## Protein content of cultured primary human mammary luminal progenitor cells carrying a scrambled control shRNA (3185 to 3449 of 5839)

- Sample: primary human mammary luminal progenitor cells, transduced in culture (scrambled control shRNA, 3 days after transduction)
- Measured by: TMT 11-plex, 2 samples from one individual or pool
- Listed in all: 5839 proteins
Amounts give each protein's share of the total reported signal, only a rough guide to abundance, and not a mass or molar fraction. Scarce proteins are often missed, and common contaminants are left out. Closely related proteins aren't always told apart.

3185. PHAX – Phosphorylated adapter RNA export protein — 41 ppm
3186. GET4 – Golgi to ER traffic protein 4 homolog — 41 ppm
3187. L2HGDH – L-2-hydroxyglutarate dehydrogenase, mitochondrial — 41 ppm
3188. ERI1 – 3'-5' exoribonuclease 1 — 41 ppm
3189. GINS4 – DNA replication complex GINS protein SLD5 — 41 ppm
3190. EPB41 – Protein 4.1 — 41 ppm
3191. FSTL1 – Follistatin-related protein 1 — 41 ppm
3192. DKK1 – Dickkopf-related protein 1 — 41 ppm
3193. CYB5B – Cytochrome b5 type B — 41 ppm
3194. RPL7L1 – Ribosomal protein uL30-like — 41 ppm
3195. MORF4L2 – Mortality factor 4-like protein 2 — 41 ppm
3196. EXOSC2 – Exosome complex component RRP4 — 40 ppm
3197. MRPL50 – Large ribosomal subunit protein mL50 — 40 ppm
3198. TBC1D13 – TBC1 domain family member 13 — 40 ppm
3199. TTC9C – Tetratricopeptide repeat protein 9C — 40 ppm
3200. CEBPZ – CCAAT/enhancer-binding protein zeta — 40 ppm
3201. STRBP – Spermatid perinuclear RNA-binding protein — 40 ppm
3202. DYSF – Dysferlin — 40 ppm
3203. TXNRD2 – Thioredoxin reductase 2, mitochondrial — 40 ppm
3204. LDLRAP1 – Low density lipoprotein receptor adapter protein 1 — 40 ppm
3205. TRIM21 – E3 ubiquitin-protein ligase TRIM21 — 40 ppm
3206. TASOR – Protein TASOR — 40 ppm
3207. TPP1 – Tripeptidyl-peptidase 1 — 40 ppm
3208. ELL – RNA polymerase II elongation factor ELL — 40 ppm
3209. CBL – E3 ubiquitin-protein ligase CBL — 40 ppm
3210. SDF2L1 – Stromal cell-derived factor 2-like protein 1 — 40 ppm
3211. PLXNA1 – Plexin-A1 — 40 ppm
3212. ABRAXAS2 – BRISC complex subunit Abraxas 2 — 40 ppm
3213. STX18 – Syntaxin-18 — 40 ppm
3214. CKAP2 – Cytoskeleton-associated protein 2 — 40 ppm
3215. RPS29 – Small ribosomal subunit protein uS14 — 40 ppm
3216. ARMCX1 – Armadillo repeat-containing X-linked protein 1 — 40 ppm
3217. CDC25A – M-phase inducer phosphatase 1 — 40 ppm
3218. STRN3 – Striatin-3 — 40 ppm
3219. RPS6KA3 – Ribosomal protein S6 kinase alpha-3 — 40 ppm
3220. INTS13 – Integrator complex subunit 13 — 40 ppm
3221. QTRT1 – Queuine tRNA-ribosyltransferase catalytic subunit 1 — 40 ppm
3222. AMOTL2 – Angiomotin-like protein 2 — 40 ppm
3223. KYNU – Kynureninase — 40 ppm
3224. HS1BP3 – HCLS1-binding protein 3 — 40 ppm
3225. MEA1 – Male-enhanced antigen 1 — 40 ppm
3226. MBP – Myelin basic protein — 40 ppm
3227. LPCAT2 – Lysophosphatidylcholine acyltransferase 2 — 40 ppm
3228. SUGP2 – SURP and G-patch domain-containing protein 2 — 40 ppm
3229. CIP2A – Protein CIP2A — 40 ppm
3230. KCMF1 – E3 ubiquitin-protein ligase KCMF1 — 40 ppm
3231. GSK3A – Glycogen synthase kinase-3 alpha — 40 ppm
3232. RNASET2 – Ribonuclease T2 — 39 ppm
3233. PALS1 – Protein PALS1 — 39 ppm
3234. MPG – DNA-3-methyladenine glycosylase — 39 ppm
3235. NCK2 – Cytoplasmic protein NCK2 — 39 ppm
3236. AGA – N(4)-(beta-N-acetylglucosaminyl)-L-asparaginase — 39 ppm
3237. NUP43 – Nucleoporin Nup43 — 39 ppm
3238. TRNT1 – CCA tRNA nucleotidyltransferase 1, mitochondrial — 39 ppm
3239. APBB2 – Amyloid beta precursor protein binding family B member 2 — 39 ppm
3240. PSMB10 – Proteasome subunit beta type-10 — 39 ppm
3241. LSM8 – U6 snRNA-associated Sm-like protein LSm8 — 39 ppm
3242. BBX – HMG box transcription factor BBX — 39 ppm
3243. CHAF1B – Chromatin assembly factor 1 subunit B — 39 ppm
3244. DUSP12 – Dual specificity protein phosphatase 12 — 39 ppm
3245. GPR107 – Protein GPR107 — 39 ppm
3246. TIMM10B – Mitochondrial import inner membrane translocase subunit Tim10 B — 39 ppm
3247. SH3BP4 – SH3 domain-binding protein 4 — 39 ppm
3248. PTRH2 – Peptidyl-tRNA hydrolase 2, mitochondrial — 39 ppm
3249. AACS – Acetoacetyl-CoA synthetase — 39 ppm
3250. GNAQ – Guanine nucleotide-binding protein G(q) subunit alpha — 39 ppm
3251. CDK5 – Cyclin-dependent kinase 5 — 39 ppm
3252. METTL26 – Methyltransferase-like 26 — 39 ppm
3253. TANK – TRAF family member-associated NF-kappa-B activator — 39 ppm
3254. MTHFD2 – Bifunctional methylenetetrahydrofolate dehydrogenase/cyclohydrolase, mitochondrial — 39 ppm
3255. YARS2 – Tyrosine--tRNA ligase, mitochondrial — 39 ppm
3256. RPS6KB1 – Ribosomal protein S6 kinase beta-1 — 39 ppm
3257. CCNK – Cyclin-K — 39 ppm
3258. TRIM22 – E3 ubiquitin-protein ligase TRIM22 — 39 ppm
3259. DPP7 – Dipeptidyl peptidase 2 — 39 ppm
3260. MAPKAPK2 – MAP kinase-activated protein kinase 2 — 39 ppm
3261. CDYL – Chromodomain Y-like protein — 39 ppm
3262. SHARPIN – Sharpin — 39 ppm
3263. DDX55 – ATP-dependent RNA helicase DDX55 — 39 ppm
3264. SAP130 – Histone deacetylase complex subunit SAP130 — 39 ppm
3265. PATL1 – Protein PAT1 homolog 1 — 39 ppm
3266. IRF2BP2 – Interferon regulatory factor 2-binding protein 2 — 39 ppm
3267. EIF4E2 – Eukaryotic translation initiation factor 4E type 2 — 39 ppm
3268. DERPC – Decreased expression in renal and prostate cancer protein — 39 ppm
3269. SEC24A – Protein transport protein Sec24A — 38 ppm
3270. LNPEP – Leucyl-cystinyl aminopeptidase — 38 ppm
3271. SMARCD2 – SWI/SNF-related matrix-associated actin-dependent regulator of chromatin subfamily D member 2 — 38 ppm
3272. EGLN1 – Egl nine homolog 1 — 38 ppm
3273. DPYSL3 – Dihydropyrimidinase-related protein 3 — 38 ppm
3274. MLH1 – DNA mismatch repair protein Mlh1 — 38 ppm
3275. CTR9 – RNA polymerase-associated protein CTR9 homolog — 38 ppm
3276. NME7 – Nucleoside diphosphate kinase homolog 7 — 38 ppm
3277. ACTR1B – Beta-centractin — 38 ppm
3278. NT5C3A – Cytosolic 5'-nucleotidase 3A — 38 ppm
3279. GPATCH11 – G patch domain-containing protein 11 — 38 ppm
3280. TNFAIP8 – Tumor necrosis factor alpha-induced protein 8 — 38 ppm
3281. PIK3CA – Phosphatidylinositol 4,5-bisphosphate 3-kinase catalytic subunit alpha isoform — 38 ppm
3282. MAPK14 – Mitogen-activated protein kinase 14 — 38 ppm
3283. ZFYVE16 – Zinc finger FYVE domain-containing protein 16 — 38 ppm
3284. POLR2H – DNA-directed RNA polymerases I, II, and III subunit RPABC3 — 38 ppm
3285. DAB2IP – Disabled homolog 2-interacting protein — 38 ppm
3286. TMEM214 – Transmembrane protein 214 — 38 ppm
3287. PLBD2 – Putative phospholipase B-like 2 — 38 ppm
3288. WIPF2 – WAS/WASL-interacting protein family member 2 — 38 ppm
3289. ICA1 – Islet cell autoantigen 1 — 38 ppm
3290. MYL6B – Myosin light chain 6B — 38 ppm
3291. GORASP2 – Golgi reassembly-stacking protein 2 — 38 ppm
3292. LAMA5 – Laminin subunit alpha-5 — 38 ppm
3293. POGLUT1 – Protein O-glucosyltransferase 1 — 38 ppm
3294. MMP2 – 72 kDa type IV collagenase — 38 ppm
3295. CAV2 – Caveolin-2 — 38 ppm, seen in 1 of 2
3296. OXR1 – Oxidation resistance protein 1 — 38 ppm
3297. CD46 – Membrane cofactor protein — 38 ppm
3298. DHRS1 – Dehydrogenase/reductase SDR family member 1 — 38 ppm
3299. GTF2A2 – Transcription initiation factor IIA subunit 2 — 38 ppm
3300. PPP4R3A – Serine/threonine-protein phosphatase 4 regulatory subunit 3A — 38 ppm
3301. MTRES1 – Mitochondrial transcription rescue factor 1 — 38 ppm
3302. NDUFB3 – NADH dehydrogenase [ubiquinone] 1 beta subcomplex subunit 3 — 38 ppm
3303. POLDIP2 – Polymerase delta-interacting protein 2 — 38 ppm
3304. SCLY – Selenocysteine lyase — 38 ppm
3305. FBP1 – Fructose-1,6-bisphosphatase 1 — 38 ppm
3306. ABLIM3 – Actin-binding LIM protein 3 — 38 ppm
3307. DSN1 – Kinetochore-associated protein DSN1 homolog — 38 ppm
3308. RANBP9 – Ran-binding protein 9 — 38 ppm
3309. LRP1 – Prolow-density lipoprotein receptor-related protein 1 — 38 ppm
3310. CA9 – Carbonic anhydrase 9 — 38 ppm
3311. BRAP – BRCA1-associated protein — 38 ppm
3312. SAMD9 – Sterile alpha motif domain-containing protein 9 — 38 ppm
3313. RRAS – Ras-related protein R-Ras — 38 ppm
3314. UTP15 – U3 small nucleolar RNA-associated protein 15 homolog — 38 ppm
3315. SPRYD4 – SPRY domain-containing protein 4 — 38 ppm
3316. PCBD1 – Pterin-4-alpha-carbinolamine dehydratase — 37 ppm
3317. BAG1 – BAG family molecular chaperone regulator 1 — 37 ppm
3318. NOP14 – Nucleolar protein 14 — 37 ppm
3319. SMC6 – Structural maintenance of chromosomes protein 6 — 37 ppm
3320. FHOD1 – FH1/FH2 domain-containing protein 1 — 37 ppm
3321. SLC7A5 – Large neutral amino acids transporter small subunit 1 — 37 ppm
3322. NAA25 – N-alpha-acetyltransferase 25, NatB auxiliary subunit — 37 ppm
3323. ATL2 – Atlastin-2 — 37 ppm
3324. PDIA5 – Protein disulfide-isomerase A5 — 37 ppm
3325. CPSF4 – Cleavage and polyadenylation specificity factor subunit 4 — 37 ppm
3326. PIP4K2B – Phosphatidylinositol 5-phosphate 4-kinase type-2 beta — 37 ppm
3327. CISD2 – CDGSH iron-sulfur domain-containing protein 2 — 37 ppm
3328. TERF2IP – Telomeric repeat-binding factor 2-interacting protein 1 — 37 ppm
3329. THOC5 – THO complex subunit 5 — 37 ppm
3330. PAX3 – Paired box protein Pax-3 — 37 ppm
3331. TCEAL3 – Transcription elongation factor A protein-like 3 — 37 ppm
3332. KCTD10 – BTB/POZ domain-containing adapter for CUL3-mediated RhoA degradation protein 3 — 37 ppm
3333. FOXO3 – Forkhead box protein O3 — 37 ppm
3334. NAT1 – Arylamine N-acetyltransferase 1 — 37 ppm
3335. MBD3 – Methyl-CpG-binding domain protein 3 — 37 ppm
3336. NUP160 – Nuclear pore complex protein Nup160 — 37 ppm
3337. CEP97 – Centrosomal protein of 97 kDa — 37 ppm
3338. ELP2 – Elongator complex protein 2 — 37 ppm
3339. RNASEH2A – Ribonuclease H2 subunit A — 37 ppm
3340. ENDOD1 – Endonuclease domain-containing 1 protein — 37 ppm
3341. GNA11 – Guanine nucleotide-binding protein subunit alpha-11 — 37 ppm
3342. TP53BP2 – Apoptosis-stimulating of p53 protein 2 — 37 ppm
3343. SDAD1 – Protein SDA1 homolog — 37 ppm
3344. ACP2 – Lysosomal acid phosphatase — 37 ppm
3345. MTHFS – 5-formyltetrahydrofolate cyclo-ligase — 37 ppm
3346. TTC4 – Tetratricopeptide repeat protein 4 — 37 ppm
3347. TBC1D10B – TBC1 domain family member 10B — 37 ppm
3348. COIL – Coilin — 37 ppm
3349. RHOT2 – Mitochondrial Rho GTPase 2 — 37 ppm
3350. MRI1 – Methylthioribose-1-phosphate isomerase — 37 ppm
3351. STAP2 – Signal-transducing adaptor protein 2 — 37 ppm
3352. TM9SF3 – Transmembrane 9 superfamily member 3 — 37 ppm
3353. YKT6 – Synaptobrevin homolog YKT6 — 37 ppm
3354. SEC62 – Translocation protein SEC62 — 37 ppm
3355. SUDS3 – Sin3 histone deacetylase corepressor complex component SDS3 — 37 ppm
3356. TOMM22 – Mitochondrial import receptor subunit TOM22 homolog — 36 ppm
3357. TECR – Very-long-chain enoyl-CoA reductase — 36 ppm
3358. PUDP – Pseudouridine-5'-phosphatase — 36 ppm
3359. MTCH2 – Mitochondrial carrier homolog 2 — 36 ppm
3360. SP1 – Transcription factor Sp1 — 36 ppm
3361. TMEM43 – Transmembrane protein 43 — 36 ppm
3362. MACC1 – Metastasis-associated in colon cancer protein 1 — 36 ppm
3363. SENP3 – Sentrin-specific protease 3 — 36 ppm
3364. DDA1 – DET1- and DDB1-associated protein 1 — 36 ppm
3365. OSBPL11 – Oxysterol-binding protein-related protein 11 — 36 ppm
3366. BCAR1 – Breast cancer anti-estrogen resistance protein 1 — 36 ppm
3367. FOXRED1 – FAD-dependent oxidoreductase domain-containing protein 1 — 36 ppm
3368. RDH13 – Retinol dehydrogenase 13 — 36 ppm
3369. TNRC6A – Trinucleotide repeat-containing gene 6A protein — 36 ppm
3370. SLX9 – Ribosome biogenesis protein SLX9 homolog — 36 ppm
3371. MPZL1 – Myelin protein zero-like protein 1 — 36 ppm
3372. GNL1 – Guanine nucleotide-binding protein-like 1 — 36 ppm
3373. P4HTM – Transmembrane prolyl 4-hydroxylase — 36 ppm
3374. OTUD6B – Deubiquitinase OTUD6B — 36 ppm
3375. MBOAT7 – Membrane-bound acylglycerophosphatidylinositol O-acyltransferase MBOAT7 — 36 ppm
3376. NFATC2 – Nuclear factor of activated T-cells, cytoplasmic 2 — 36 ppm
3377. CRLF3 – Cytokine receptor-like factor 3 — 36 ppm
3378. SNTB1 – Beta-1-syntrophin — 36 ppm
3379. SRFBP1 – Serum response factor-binding protein 1 — 36 ppm
3380. CDKN2B – Cyclin-dependent kinase 4 inhibitor B — 36 ppm
3381. NID1 – Nidogen-1 — 36 ppm, seen in 1 of 2
3382. C19orf25 – UPF0449 protein C19orf25 — 36 ppm
3383. NDC1 – Nucleoporin NDC1 — 36 ppm
3384. CDC42EP3 – Cdc42 effector protein 3 — 36 ppm
3385. BCL2 – Apoptosis regulator Bcl-2 — 36 ppm
3386. BOLA3 – BolA-like protein 3 — 36 ppm
3387. AHR – Aryl hydrocarbon receptor — 36 ppm
3388. AAAS – Aladin — 36 ppm
3389. MCU – Calcium uniporter protein, mitochondrial — 36 ppm
3390. CARS2 – Probable cysteine--tRNA ligase, mitochondrial — 36 ppm
3391. PIP5K1A – Phosphatidylinositol 4-phosphate 5-kinase type-1 alpha — 36 ppm
3392. TM9SF2 – Transmembrane 9 superfamily member 2 — 36 ppm
3393. MICU2 – Calcium uptake protein 2, mitochondrial — 36 ppm
3394. ATP5MF – ATP synthase F(0) complex subunit f, mitochondrial — 36 ppm
3395. CST6 – Cystatin-M — 36 ppm
3396. AKAP17A – A-kinase anchor protein 17A — 36 ppm
3397. PGAM5 – Serine/threonine-protein phosphatase PGAM5, mitochondrial — 36 ppm
3398. PITHD1 – PITH domain-containing protein 1 — 36 ppm
3399. CHMP6 – Charged multivesicular body protein 6 — 36 ppm
3400. SERPINA3 – Alpha-1-antichymotrypsin — 36 ppm
3401. FHL1 – Four and a half LIM domains protein 1 — 36 ppm
3402. MED15 – Mediator of RNA polymerase II transcription subunit 15 — 36 ppm
3403. SIPA1L1 – Signal-induced proliferation-associated 1-like protein 1 — 36 ppm
3404. CSNK2A2 – Casein kinase II subunit alpha' — 35 ppm
3405. IFIT1 – Antiviral innate immune response effector IFIT1 — 35 ppm
3406. ALDH1A1 – Aldehyde dehydrogenase 1A1 — 35 ppm
3407. TTC38 – Tetratricopeptide repeat protein 38 — 35 ppm
3408. YTHDC2 – 3'-5' RNA helicase YTHDC2 — 35 ppm
3409. OSBPL10 – Oxysterol-binding protein-related protein 10 — 35 ppm
3410. ABT1 – Activator of basal transcription 1 — 35 ppm
3411. PALMD – Palmdelphin — 35 ppm
3412. TMEM263 – Transmembrane protein 263 — 35 ppm
3413. EXOC6B – Exocyst complex component 6B — 35 ppm
3414. PTGR2 – Prostaglandin reductase 2 — 35 ppm
3415. CPNE2 – Copine-2 — 35 ppm
3416. PARP12 – Protein mono-ADP-ribosyltransferase PARP12 — 35 ppm
3417. ZNF800 – Zinc finger protein 800 — 35 ppm
3418. RBM33 – RNA-binding protein 33 — 35 ppm
3419. PGR – Progesterone receptor — 35 ppm
3420. INTS12 – Integrator complex subunit 12 — 35 ppm
3421. COG5 – Conserved oligomeric Golgi complex subunit 5 — 35 ppm
3422. RBL2 – Retinoblastoma-like protein 2 — 35 ppm
3423. HGF – Hepatocyte growth factor — 35 ppm
3424. JUND – Transcription factor JunD — 35 ppm
3425. CPSF1 – Cleavage and polyadenylation specificity factor subunit 1 — 35 ppm
3426. SMC5 – Structural maintenance of chromosomes protein 5 — 35 ppm
3427. ARHGAP12 – Rho GTPase-activating protein 12 — 35 ppm
3428. CCND3 – G1/S-specific cyclin-D3 — 35 ppm
3429. TOMM20 – Mitochondrial import receptor subunit TOM20 homolog — 35 ppm
3430. RILPL1 – RILP-like protein 1 — 35 ppm
3431. DCAF8 – DDB1- and CUL4-associated factor 8 — 35 ppm
3432. ZFAND5 – AN1-type zinc finger protein 5 — 35 ppm
3433. KLC3 – Kinesin light chain 3 — 35 ppm
3434. HOOK2 – Protein Hook homolog 2 — 35 ppm
3435. LRCH4 – Leucine-rich repeat and calponin homology domain-containing protein 4 — 35 ppm
3436. BAG5 – BAG family molecular chaperone regulator 5 — 35 ppm
3437. EXOSC8 – Exosome complex component RRP43 — 35 ppm
3438. RBMXL1 – RNA binding motif protein, X-linked-like-1 — 35 ppm
3439. TFB1M – Dimethyladenosine transferase 1, mitochondrial — 35 ppm
3440. DENND10 – DENN domain-containing protein 10 — 35 ppm
3441. MRPS34 – Small ribosomal subunit protein mS34 — 35 ppm
3442. ACP6 – Lysophosphatidic acid phosphatase type 6 — 34 ppm
3443. RAP1A – Ras-related protein Rap-1A — 34 ppm
3444. NSA2 – Ribosome biogenesis protein NSA2 homolog — 34 ppm
3445. SPC24 – Kinetochore protein Spc24 — 34 ppm
3446. COL6A1 – Collagen alpha-1(VI) chain — 34 ppm
3447. ARRB1 – Beta-arrestin-1 — 34 ppm
3448. SUMO3 – Small ubiquitin-related modifier 3 — 34 ppm
3449. NANP – N-acylneuraminate-9-phosphatase — 34 ppm